Homo sapiens MTERF3 (Transcription termination factor 3, mitochondrial) [Q96E29] (entries 1 to 153 of 307)

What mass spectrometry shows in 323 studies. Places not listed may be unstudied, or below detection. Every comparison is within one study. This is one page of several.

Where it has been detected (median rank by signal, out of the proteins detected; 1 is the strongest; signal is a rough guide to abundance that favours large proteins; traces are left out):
OV231 cells: no. 240 of 7200 (1 study)
PEO1 cells: no. 270 of 6300 (1 study)
OV81.2 cells: no. 490 of 7200 (1 study)
blastocyst: no. 1900 of 5800 (1 study)
SU.86.86 cells: no. 2300 of 7900 (1 study)
RKO cells: no. 2300 of 7100 (4 studies, 1500 to 3900)
SEM cells: no. 2600 of 8100 (1 study)
colon cancer cells: no. 2300 of 6100 (1 study)
osteosarcoma cells: no. 2500 of 7100 (1 study)
K029A cells: no. 2400 of 6300 (1 study)
A549-ACE2 cells: no. 2400 of 6300 (1 study)
HaCaT cells (Homo sapiens with Human alphaherpesvirus 1): no. 2500 of 5800 (1 study)
HaCaT cells: no. 2500 of 5800 (1 study)
A549-ACE2 cells (Homo sapiens with Severe acute respiratory syndrome coronavirus 2): no. 2700 of 6300 (1 study)
ES-2 cells: no. 2400 of 4800 (1 study)
VM-Cub-1 cells: no. 1700 of 2400 (1 study)
NLF cells: no. 2000 of 3600 (1 study)
HFFF-TERT fibroblasts (Homo sapiens with Human betaherpesvirus 5): no. 3000 of 7800 (1 study)
A549 cells (Homo sapiens with Human adenovirus C serotype 5): no. 2600 of 5600 (1 study)
OVCAR-3 cells: no. 3200 of 8700 (2 studies, 410 to 6000)
BE(2)-C cells: no. 3000 of 7400 (1 study)
giant cell tumor of bone cells: no. 2900 of 7000 (1 study)
NCI-H660 cells: no. 3400 of 9500 (1 study)
T-ALL cells: no. 3000 of 7500 (1 study)
HCT116 cells: no. 2900 of 6700 (19 studies, middle half 2400 to 3400)
proximal tubular epithelial cells: no. 2900 of 6400 (1 study)
AML cells: no. 2900 of 6300 (2 studies, 2000 to 3800)
Huh7 cells (Homo sapiens with MERS coronavirus): no. 3000 of 6900 (1 study)
KYSE-270 cells: no. 3400 of 8300 (1 study)
BT-20 cells: no. 3400 of 8100 (1 study)
germinal vesicle oocytes: no. 2900 of 6000 (1 study)
glioma stem cells: no. 3500 of 8500 (2 studies, 2700 to 4400)
Ramos cells: no. 3100 of 6700 (2 studies, 2500 to 3700)
MCF10A cells: no. 3200 of 7200 (5 studies, 2500 to 6000)
Flp-In T-REx 293 cells: no. 3500 of 8300 (1 study)
hESC-derived organoids: no. 3300 of 7200 (1 study)
SW1463 cells: no. 3600 of 8600 (1 study)
UM-UC-3 cells: no. 2800 of 5200 (1 study)
T cells: no. 2500 of 4000 (1 study)
DLD-1 cells: no. 3700 of 8900 (3 studies, 2400 to 5100)
SK-N-BE(2)-C cells: no. 2700 of 4700 (1 study)
MM.1S cells: no. 3400 of 7600 (2 studies, 2600 to 4300)
MDA-MB-468 cells: no. 3600 of 8200 (2 studies, 3300 to 3900)
CD4+ T cells: no. 3500 of 7700 (1 study)
KURAMOCHI cells: no. 2900 of 5100 (1 study)
LS174T cells: no. 3100 of 6000 (1 study)
lymphoma cell lines: no. 3800 of 9100 (1 study)
bone marrow mesenchymal stem cells: no. 3400 of 7100 (1 study)
neural progenitor cells: no. 3500 of 7500 (2 studies, 3400 to 3500)
pancreatic cancer cells: no. 3100 of 5900 (2 studies, 2800 to 3500)
D283 Med cells: no. 4000 of 9600 (1 study)
OVSAHO cells: no. 2900 of 5000 (1 study)
cancer cell lines: no. 3500 of 7300 (1 study)
SUM159PT cells: no. 3300 of 6400 (3 studies, 3000 to 4300)
BT-549 cells: no. 3600 of 7500 (1 study)
HCCLM3 cells: no. 3200 of 5800 (1 study)
Panc-1 cells: no. 3400 of 6600 (5 studies, 2600 to 3500)
SK-N-BE(2) cells: no. 3400 of 6600 (2 studies, 3300 to 3500)
H1299 cells: no. 3700 of 7500 (2 studies, 3000 to 4300)
HCT-15 cells: no. 3200 of 5900 (2 studies, 2900 to 3600)
U2OS cells: no. 3700 of 7500 (8 studies, middle half 2900 to 4700)
CaOV3 cells: no. 3000 of 5000 (1 study)
prostate cancer cells: no. 3900 of 8400 (2 studies, 2900 to 4800)
BT-474 cells: no. 3700 of 7700 (2 studies, 3000 to 4500)
A431 cells: no. 3800 of 8000 (2 studies, 3400 to 4200)
OVCAR-8 cells: no. 3400 of 6300 (2 studies, 2600 to 4200)
THP-1 macrophages: no. 3400 of 6300 (2 studies)
K562 cells: no. 3500 of 6900 (15 studies, middle half 3100 to 4100)
PC-3 cells: no. 3600 of 7000 (4 studies, 2600 to 5100)
THP-1 macrophages (Homo sapiens with Vaccinia virus): no. 3600 of 7200 (1 study)
SK-MEL-2 cells: no. 3900 of 8000 (1 study)
A2780 cells: no. 3700 of 7600 (2 studies, 3500 to 4000)
A375 cells: no. 3900 of 8000 (5 studies, 3100 to 5000)
LP-1 cells: no. 3900 of 8100 (1 study)
RH36 cells: no. 2800 of 4300 (1 study)
WM239A cells: no. 3700 of 7200 (1 study)
U1 cells (Homo sapiens with Human immunodeficiency virus 1): no. 3500 of 6400 (1 study)
KM12SM cells: no. 3600 of 6700 (1 study)
IGROV1 cells: no. 3200 of 5200 (1 study)
SK-N-BE(2) cells (Homo sapiens with Human alphaherpesvirus 3): no. 3300 of 5600 (1 study)
T47D cells: no. 3300 of 5600 (1 study)
MIA PaCa-2 cells: no. 3600 of 6500 (6 studies, 2900 to 4300)
A549 cells (Homo sapiens with Influenza A virus): no. 4100 of 8600 (3 studies, 3800 to 4600)
LNCaP cells: no. 3600 of 6400 (4 studies, 1300 to 4300)
osteoblasts: no. 3800 of 7100 (1 study)
H441 cells: no. 3900 of 7700 (2 studies, 3500 to 4300)
HMC3 cells: no. 4000 of 8100 (2 studies, 3700 to 4300)
fibroblasts (Homo sapiens with human cytomegalovirus): no. 3600 of 6600 (1 study)
HepG2 cells: no. 3900 of 7700 (13 studies, middle half 3200 to 4400)
A375R cells: no. 3400 of 5600 (1 study)
gastric cancer cell lines: no. 3900 of 7500 (1 study)
HEK293T cells: no. 3900 of 7200 (19 studies, middle half 2900 to 4500)
mesenchymal stem cells: no. 3800 of 6800 (1 study)
KCNR cells: no. 4300 of 8700 (1 study)
NIH:OVCAR-3 cells: no. 3200 of 4900 (1 study)
A549 cells: no. 3900 of 7100 (16 studies, middle half 3200 to 4100)
HT-29 cells: no. 4200 of 8300 (4 studies, 1800 to 5500)
1321N1 cells: no. 4800 of 11000 (1 study)
cultured cancer cells: no. 4300 of 8300 (1 study)
BLM cells: no. 4100 of 7700 (1 study)
fibroblasts: no. 4100 of 7600 (1 study)
A-498 cells: no. 4000 of 7400 (1 study)
Mast97 cells: no. 4400 of 8700 (1 study)
induced pluripotent stem cells: no. 4200 of 7900 (9 studies, middle half 4000 to 4500)
MAST109 cells: no. 4400 of 8700 (1 study)
HEK293T cells (Homo sapiens with Severe acute respiratory syndrome coronavirus 2): no. 3400 of 5200 (1 study)
H460 cells: no. 3800 of 6500 (1 study)
HAP1 cells: no. 4000 of 7100 (9 studies, middle half 3800 to 4200)
KM12C cells: no. 3900 of 6800 (1 study)
iPSC-derived cardiomyocytes: no. 4400 of 8600 (2 studies, 3000 to 5800)
MelJuSo cells: no. 3900 of 6700 (1 study)
MCF-7 cells: no. 4200 of 7800 (9 studies, middle half 4000 to 4900)
RD cells: no. 4200 of 7700 (2 studies, 3500 to 4800)
JHOC-5 cells: no. 4000 of 6900 (2 studies, 3100 to 4800)
fibroblasts (Homo sapiens with Human betaherpesvirus 5): no. 4000 of 6900 (1 study)
N/TERT-1 keratinocytes: no. 4000 of 6900 (1 study)
A549-hACE2 cells: no. 4000 of 6700 (1 study)
A549-hACE2 cells (Homo sapiens with Severe acute respiratory syndrome coronavirus 2): no. 4000 of 6700 (1 study)
LS180 cells: no. 5100 of 11000 (1 study)
JJN-3 cells: no. 4500 of 8400 (1 study)
THP-1 cells: no. 3900 of 6200 (3 studies, 3300 to 4300)
HT-1080 cells: no. 4500 of 8500 (2 studies, 3000 to 6000)
22Rv1 cells: no. 4100 of 7000 (2 studies, 4100 to 4200)
EA.hy926 cells: no. 4400 of 7900 (2 studies, 4200 to 4600)
MDA-MB-231-LM2 cells: no. 3700 of 5600 (1 study)
LS1034 cells: no. 4400 of 7900 (1 study)
T-REx-293 cells: no. 4700 of 8900 (1 study)
SW620 cells: no. 4300 of 7300 (2 studies, 3400 to 5200)
OCI-Ly1 cells: no. 4500 of 7900 (1 study)
Panc 10.05 cells: no. 3700 of 5500 (1 study)
SH-SY5Y cells: no. 4700 of 8700 (7 studies, 4300 to 5700)
VCaP cells: no. 4200 of 7100 (1 study)
Huh7 cells (Homo sapiens with Severe acute respiratory syndrome coronavirus 2): no. 4400 of 7600 (1 study)
HFFF-TERT fibroblasts (Homo sapiens with human cytomegalovirus): no. 3800 of 5800 (1 study)
tumor pericytes: no. 3800 of 5600 (1 study)
SK-MEL-28 cells: no. 5300 of 11000 (1 study)
glioblastoma cells: no. 4700 of 8700 (2 studies, 2600 to 6900)
COR-L24 cells: no. 4700 of 8500 (1 study)
Merkel cell carcinoma xenograft tumor (Homo sapiens with Mus musculus): no. 5200 of 11000 (1 study)
U937 cells: no. 4200 of 6800 (2 studies, 3900 to 4600)
SNU-423 cells: no. 4200 of 6600 (1 study)
LPS141 cells: no. 4700 of 8200 (1 study)
HEK293 cells: no. 4400 of 7400 (20 studies, middle half 3700 to 4800)
Hs 578T cells: no. 3900 of 5600 (2 studies, 3800 to 3900)
293T cells: no. 4500 of 7600 (1 study)
293T cells (Homo sapiens with Severe acute respiratory syndrome coronavirus 2): no. 4500 of 7600 (1 study)
Hep3B2.1-7 cells: no. 4200 of 6600 (1 study)
MV4-11 cells: no. 4500 of 7400 (3 studies, 3700 to 4900)
TT cells: no. 4700 of 8100 (1 study)
embryonic stem cells: no. 4700 of 8100 (4 studies, 3700 to 5100)
TEX cells: no. 4300 of 6800 (1 study)
A549 cells (Homo sapiens with Simian adenovirus Y25 with Severe acute respiratory syndrome coronavirus 2): no. 4200 of 6400 (1 study)
Huh7 cells: no. 4600 of 7600 (7 studies, 3500 to 6600)